# Zymomonas mobilis ATP synthase gamma chain (atpG)

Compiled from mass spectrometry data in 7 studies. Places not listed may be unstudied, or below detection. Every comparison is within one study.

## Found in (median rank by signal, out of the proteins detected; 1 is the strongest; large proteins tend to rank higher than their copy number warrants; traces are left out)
cultured cells [#130 of 1500 (7 studies, 87 to 240)]

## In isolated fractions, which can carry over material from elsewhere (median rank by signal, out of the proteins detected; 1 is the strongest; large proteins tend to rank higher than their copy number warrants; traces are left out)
cultured cells, culture medium [#200 of 1200 (1 study)]

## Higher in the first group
Zymomonas mobilis ZM4 cultures grown anaerobically; 25% hydrolysate vs minimal medium: 2.1-fold (n=3)
Zymomonas mobilis ZM4 cultures grown anaerobically; 50% hydrolysate vs minimal medium: 2.1-fold (n=3)
Zymomonas mobilis ZM4 cultures grown anaerobically; 100% hydrolysate vs minimal medium: 2.5-fold (n=3)

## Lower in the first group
Zymomonas mobilis ZM4 cells grown in rich medium with glucose; aerobic vs anaerobic growth, rich medium, growth phase: 1.9-fold (n=3)
Zymomonas mobilis ZM4 cells grown in rich medium with glucose; aerobic vs anaerobic growth, rich medium, stationary phase: 2.1-fold (n=3)
Zymomonas mobilis ZM4 cells grown in minimal medium with glucose vs Zymomonas mobilis ZM4 cells grown in rich medium with glucose; minimal vs rich medium, anaerobic, stationary phase: 1.6-fold (n=3)